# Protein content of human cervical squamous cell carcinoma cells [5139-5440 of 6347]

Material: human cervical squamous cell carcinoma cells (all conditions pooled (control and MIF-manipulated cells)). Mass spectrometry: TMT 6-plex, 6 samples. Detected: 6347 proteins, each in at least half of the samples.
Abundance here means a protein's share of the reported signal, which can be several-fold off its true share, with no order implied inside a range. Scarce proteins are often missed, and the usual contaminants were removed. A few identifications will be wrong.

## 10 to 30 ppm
ABCC4; ATP-binding cassette sub-family C member 5 (ABCC5); ABLIM2; AC012488.2; Acyl-coenzyme A thioesterase 1 (ACOT1); Acyl-coenzyme A thioesterase 11 (ACOT11); Acyl-coenzyme A thioesterase 2, mitochondrial (ACOT2); Uncharacterized aarF domain-containing protein kinase 5 (ADCK5); AF4/FMR2 family member 1 (AFF1); Arf-GAP with GTPase, ANK repeat and PH domain-containing protein 3 (AGAP3); 1-acyl-sn-glycerol-3-phosphate acyltransferase alpha (AGPAT1); AKR1C2; UDP-N-acetylglucosamine transferase subunit ALG14 (ALG14); Nucleic acid dioxygenase ALKBH1 (ALKBH1); Anaphase-promoting complex subunit 10 (ANAPC10); Anaphase-promoting complex subunit 4 (ANAPC4); tRNA endonuclease ANKZF1 (ANKZF1); Annexin A8-like protein 1 (ANXA8L1).
AP3B2; Amyloid beta precursor like protein 2 (APLP2); Aprataxin (APTX); Arf-GAP with Rho-GAP domain, ANK repeat and PH domain-containing protein 1 (ARAP1); Rho guanine nucleotide exchange factor 17 (ARHGEF17); AT-rich interactive domain-containing protein 5B (ARID5B); ADP-ribosylation factor-like protein 15 (ARL15); ARMC8; ARMC9; Autophagy-related protein 101 (ATG101); Atlastin-3 (ATL3); V-type proton ATPase subunit G 1 (ATP6V1G1); Beta-1,3-galactosyltransferase 6 (B3GALT6); Beta-1,4-glucuronyltransferase 1 (B4GAT1); BCAS3 microtubule associated cell migration factor (BCAS3); Bcl-2-associated transcription factor 1 (BCLAF1); BIRC5; BMP2K.
BCL2/adenovirus E1B 19 kDa protein-interacting protein 2 (BNIP2); Bromodomain-containing protein 7 (BRD7); BUD13 homolog (BUD13); CCNA2; Membrane cofactor protein (CD46); CD81; Cell division cycle-associated protein 2 (CDCA2); Cyclin-dependent kinase 17 (CDK17); Cyclin-dependent kinase 6 (CDK6); CDYL2; Centromere protein N (CENPN); Centromere protein O (CENPO); Centrosomal protein of 44 kDa (CEP44); Ceramide synthase 5 (CERS5); CHEK1; CIZ1; Cyclin-dependent kinases regulatory subunit 2 (CKS2); Calsyntenin-1 (CLSTN1).
COX assembly mitochondrial protein 2 homolog (CMC2); Cap-specific mRNA (nucleoside-2'-O-)-methyltransferase 2 (CMTR2); CCR4-NOT transcription complex subunit 4 (CNOT4); Cytochrome c oxidase assembly factor 1 homolog (COA1); Collagen alpha-1(V) chain (COL5A1); NADPH-dependent 3-demethoxyubiquinone 3-hydroxylase, mitochondrial (COQ7); COX7A2; Copine-7 (CPNE7); CREB-binding protein (CREBBP); Alpha-crystallin B chain (CRYAB); Quinone oxidoreductase (CRYZ); Chondroitin sulfate N-acetylgalactosaminyltransferase 1 (CSGALNACT1); CTD small phosphatase-like protein (CTDSPL); Cysteine-rich and transmembrane domain-containing protein 1 (CYSTM1); DDB1- and CUL4-associated factor 6 (DCAF6); Dynactin subunit 5 (DCTN5); DDX60L; Endoribonuclease Dicer (DICER1).
Disks large-associated protein 5 (DLGAP5); Distal membrane-arm assembly complex protein 2 (DMAC2); Dolichol-phosphate mannosyltransferase subunit 3 (DPM3); RNA/RNP complex-1-interacting phosphatase (DUSP11); Protein ecdysoneless homolog (ECD); EIF3G; Eukaryotic translation initiation factor 4 gamma 1 (EIF4G1); ETS-related transcription factor Elf-1 (ELF1); ERCC5; DNA excision repair protein ERCC-6 (ERCC6); Exocyst complex component 6 (EXOC6); Tissue factor (F3); Fatty-acid amide hydrolase 1 (FAAH); FAM120B; FAM83D; FAT3; Fermitin family homolog 3 (FERMT3); Folliculin (FLCN).
Formin-like protein 2 (FMNL2); FAD-linked sulfhydryl oxidase ALR (GFER); Vitamin K-dependent gamma-carboxylase (GGCX); Glucose-induced degradation protein 4 homolog (GID4); Glutaminase liver isoform, mitochondrial (GLS2); Glucocorticoid modulatory element-binding protein 1 (GMEB1); Guanine nucleotide-binding protein-like 3-like protein (GNL3L); Golgin subfamily A member 7 (GOLGA7); Glutathione S-transferase omega-1 (GSTO1); Glucoside xylosyltransferase 1 (GXYLT1); Glycogen [starch] synthase, liver (GYS2); Serine/threonine-protein kinase haspin (HASPIN); Host cell factor 2 (HCFC2); HEAT repeat-containing protein 6 (HEATR6); Non-histone chromosomal protein HMG-17 (HMGN2); Hyaluronan mediated motility receptor (HMMR); Homeobox protein HMX3 (HMX3); Histamine N-methyltransferase (HNMT).
17-beta-hydroxysteroid dehydrogenase type 2 (HSD17B2); Heat shock 70 kDa protein 1-like (HSPA1L); HSPA8; DNA-binding protein inhibitor ID-1 (ID1); Insulin (INS); IQ motif and SEC7 domain-containing protein 2 (IQSEC2); Interleukin-1 receptor-associated kinase 4 (IRAK4); Interferon regulatory factor 2 (IRF2); Insulin gene enhancer protein ISL-2 (ISL2); T-cell immunomodulatory protein (ITFG1); Protein Jade-1 (JADE1); KN motif and ankyrin repeat domain-containing protein 1 (KANK1); Kelch repeat and BTB domain-containing protein 2 (KBTBD2); KIF2C; Kin of IRRE-like protein 1 (KIRREL1); Kelch-like protein 22 (KLHL22); Histone-lysine N-methyltransferase 2D (KMT2D); Ragulator complex protein LAMTOR2 (LAMTOR2).
Tyrosine-protein kinase Lck (LCK); Acyl-CoA:lysophosphatidylglycerol acyltransferase 1 (LPGAT1); Phosphatidate phosphatase LPIN1 (LPIN1); MAF1; Alpha-mannosidase 2x (MAN2A2); Mitogen-activated protein kinase kinase kinase 20 (MAP3K20); MED21; rRNA N(6)-adenosine-methyltransferase METTL5 (METTL5); Molybdate-anion transporter (MFSD5); Ubiquitin carboxyl-terminal hydrolase MINDY-2 (MINDY2); Ubiquitin carboxyl-terminal hydrolase MINDY-3 (MINDY3); Mortality factor 4-like protein 2 (MORF4L2); 55 kDa erythrocyte membrane protein (MPP1); Myosin phosphatase Rho-interacting protein (MPRIP); Ras-related protein M-Ras (MRAS); rRNA methyltransferase 2, mitochondrial (MRM2); Large ribosomal subunit protein bL20m (MRPL20); Large ribosomal subunit protein mL51 (MRPL51).
Ribosome-recycling factor, mitochondrial (MRRF); NADH-ubiquinone oxidoreductase chain 4 (MT-ND4); Microtubule cross-linking factor 2 (MTCL2); MTMR1; Structure-specific endonuclease subunit MUS81 (MUS81); N-alpha-acetyltransferase 40 (NAA40); N-acylethanolamine-hydrolyzing acid amidase (NAAA); NARF; Nuclear receptor coactivator 2 (NCOA2); NADH dehydrogenase [ubiquinone] 1 beta subcomplex subunit 1 (NDUFB1); NADH dehydrogenase [ubiquinone] 1 beta subcomplex subunit 7 (NDUFB7); Nuclear envelope integral membrane protein 1 (NEMP1); Nucleolus and neural progenitor protein (NEPRO); Actin remodeling regulator NHS (NHS); NK-tumor recognition protein (NKTR); NOMO1; NPEPPS; Nuclear receptor subfamily 2 group F member 6 (NR2F6).
Protein FAN (NSMAF); 5'-nucleotidase (NT5E); NudC domain-containing protein 3 (NUDCD3); 2'-5'-oligoadenylate synthase 1 (OAS1); Occludin (OCLN); OTU domain-containing protein 4 (OTUD4); Pannexin-1 (PANX1); Poly(A) polymerase gamma (PAPOLG); Protein mono-ADP-ribosyltransferase PARP12 (PARP12); Poly(rC)-binding protein 2 (PCBP2); [Pyruvate dehydrogenase [acetyl-transferring]]-phosphatase 2, mitochondrial (PDP2); PHD finger protein 12 (PHF12); Phosphatidylinositol 4,5-bisphosphate 3-kinase catalytic subunit beta isoform (PIK3CB); Phosphatidylinositol 3-kinase regulatory subunit alpha (PIK3R1); Phospholipase D1 (PLD1); Phospholipase D2 (PLD2); Protein PML (PML); Calcium-independent phospholipase A2-gamma (PNPLA8).
Pogo transposable element with KRAB domain (POGK); DNA polymerase subunit gamma-2 (POLG2); DNA-directed RNA polymerases I, II, and III subunit RPABC4 (POLR2K); DNA-directed RNA polymerase II subunit GRINL1A, isoforms 4/5 (POLR2M); Ribonuclease P protein subunit p29 (POP4); POTE ankyrin domain family member J (POTEJ); Protein phosphatase 1 regulatory subunit 37 (PPP1R37); Serine/threonine-protein phosphatase 2A 65 kDa regulatory subunit A beta isoform (PPP2R1B); Serine/threonine-protein phosphatase 2B catalytic subunit beta isoform (PPP3CB); 5'-AMP-activated protein kinase subunit beta-2 (PRKAB2); Protein kinase C alpha type (PRKCA); Serine/threonine-protein kinase D3 (PRKD3); Proline-rich protein 12 (PRR12); Prostate stem cell antigen (PSCA); Pentatricopeptide repeat-containing protein 2, mitochondrial (PTCD2); Inactive tyrosine-protein kinase 7 (PTK7); Protein tyrosine phosphatase type IVA 2 (PTP4A2); Pyrroline-5-carboxylate reductase 1, mitochondrial (PYCR1).
Glutamyl-tRNA(Gln) amidotransferase subunit A, mitochondrial (QRSL1); Ras-specific guanine nucleotide-releasing factor RalGPS2 (RALGPS2); Ras-related protein Rap-2b (RAP2B); Ribonucleoprotein PTB-binding 2 (RAVER2); Rho-related BTB domain-containing protein 3 (RHOBTB3); Rho-related GTP-binding protein RhoC (RHOC); Rho-related GTP-binding protein RhoF (RHOF); RecQ-mediated genome instability protein 1 (RMI1); E3 ubiquitin-protein ligase RNF31 (RNF31); E3 ubiquitin-protein ligase RNF34 (RNF34); RING-box protein 2 (RNF7); Ribonuclease P protein subunit p38 (RPP38); Retinoic acid receptor RXR-beta (RXRB); Secretory carrier-associated membrane protein 2 (SCAMP2); Sodium channel modifier 1 (SCNM1); SEC14-like protein 4 (SEC14L4); Selenoprotein M (SELENOM); Semaphorin-3C (SEMA3C).
Serpin B8 (SERPINB8); Histone-lysine N-methyltransferase SETMAR (SETMAR); N-sulphoglucosamine sulphohydrolase (SGSH); Single-minded homolog 1 (SIM1); Spindle and kinetochore-associated protein 3 (SKA3); SLAIN motif-containing protein 2 (SLAIN2); Solute carrier family 25 member 32 (SLC25A32); Sodium-coupled neutral amino acid transporter 7 (SLC38A7); Solute carrier family 49 member 4 (SLC49A4); Anion exchange protein 2 (SLC4A2); Mothers against decapentaplegic homolog 3 (SMAD3); Telomerase-binding protein EST1A (SMG6); SPARC-related modular calcium-binding protein 1 (SMOC1); Sorting nexin-29 (SNX29); Transcription factor Sp3 (SP3); SPATS2-like protein (SPATS2L); Kinetochore protein Spc25 (SPC25); Spatacsin (SPG11).
Spindlin-2B (SPIN2B); SPNS1; STS; Syntaxin-17 (STX17); Syntaxin-18 (STX18); Heterogeneous nuclear ribonucleoprotein Q (SYNCRIP); Synaptogyrin-1 (SYNGR1); Transcriptional adapter 3 (TADA3); Transcription initiation factor TFIID subunit 12 (TAF12); Transcription initiation factor TFIID subunit 4 (TAF4); TAF5-like RNA polymerase II p300/CBP-associated factor-associated factor 65 kDa subunit 5L (TAF5L); TRAF family member-associated NF-kappa-B activator (TANK); Threonine--tRNA ligase 2, cytoplasmic (TARS3); TASOR2; TBC1 domain family member 1 (TBC1D1); Transcriptional enhancer factor TEF-3 (TEAD4); Mitochondrial import inner membrane translocase subunit Tim22 (TIMM22); Metalloproteinase inhibitor 1 (TIMP1).
Metalloproteinase inhibitor 2 (TIMP2); Transmembrane and coiled-coil domain protein 3 (TMCC3); Calcium load-activated calcium channel (TMCO1); Protein TMED8 (TMED8); Transmembrane protein 115 (TMEM115); Transmembrane protein 14C (TMEM14C); Transmembrane protein 161A (TMEM161A); Transmembrane protein 186 (TMEM186); Membralin (TMEM259); TOM1-like protein 2 (TOM1L2); Apoptosis-stimulating of p53 protein 2 (TP53BP2); TRABD; Trafficking protein particle complex subunit 2 (TRAPPC2); Three-prime repair exonuclease 1 (TREX1); E3 ubiquitin-protein ligase TRIM41 (TRIM41); tRNA dimethylallyltransferase (TRIT1); tRNA (guanine(10)-N(2))-methyltransferase TRMT11 (TRMT11); TRMT2A.
tRNA-splicing endonuclease subunit Sen15 (TSEN15); Tetraspanin-3 (TSPAN3); TSPAN4; Pre-rRNA-processing protein TSR2 homolog (TSR2); Tetratricopeptide repeat protein 21B (TTC21B); Tetratricopeptide repeat protein 7A (TTC7A); Tetratricopeptide repeat protein 9C (TTC9C); Tubulin beta-4B chain (TUBB4B); Thioredoxin, mitochondrial (TXN2); S-adenosyl-L-methionine-dependent tRNA 4-demethylwyosine synthase TYW1 (TYW1); tRNA wybutosine-synthesizing protein 5 (TYW5); Ubiquitin domain-containing protein 2 (UBTD2); Ubiquitin-conjugating enzyme E2 variant 3 (UEVLD); Protein unc-93 homolog B1 (UNC93B1); Ubiquinol-cytochrome c reductase complex assembly factor 1 (UQCC1); Upstream stimulatory factor 2 (USF2); Ubiquitin carboxyl-terminal hydrolase 1 (USP1); Vesicle-associated membrane protein 3 (VAMP3).
WW domain-binding protein 4 (WBP4); WD repeat-containing protein 46 (WDR46); WASP homolog-associated protein with actin, membranes and microtubules (WHAMM); Z83844.3; Protein archease (ZBTB8OS); Zinc finger C2HC domain-containing protein 1A (ZC2HC1A); Protein zer-1 homolog (ZER1); Zinc finger protein 64 (ZFP64); Zinc finger MYND domain-containing protein 11 (ZMYND11); Zinc finger protein 217 (ZNF217); Zinc finger protein 318 (ZNF318); Zinc finger protein 524 (ZNF524); Zinc finger protein 579 (ZNF579); Zinc finger protein 644 (ZNF644).